## BeWo placental cells exposed to 90 µM MEHP versus vehicle: negative-mode metabolomics

Mono(2-ethylhexyl) phthalate (MEHP) is the main hydrolysis product of the plasticizer DEHP and a known endocrine-disrupting chemical that can activate PPAR nuclear receptors. Human BeWo choriocarcinoma cells, a trophoblast model, were exposed to 90 µM MEHP or DMSO vehicle for 24 hours. The cells were then profiled by reversed-phase LC-MS in negative ion mode.

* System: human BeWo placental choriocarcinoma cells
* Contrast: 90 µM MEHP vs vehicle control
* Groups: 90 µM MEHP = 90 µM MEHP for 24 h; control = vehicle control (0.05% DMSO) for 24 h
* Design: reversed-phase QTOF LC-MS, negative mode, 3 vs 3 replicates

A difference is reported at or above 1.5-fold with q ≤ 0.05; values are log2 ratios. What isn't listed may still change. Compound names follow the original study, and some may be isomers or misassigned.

Of 55 compounds compared, 1 was higher and none lower in “90 µM MEHP” than in “control”.

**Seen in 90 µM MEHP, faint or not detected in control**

| Name | Replicates detected |
| --- | --- |
| Phthalic acid | 3/3 |

Phthalic acid is detected only in exposed cells, and it most likely comes from the added MEHP itself, either by hydrolysis of the ester or by fragmentation in the ion source.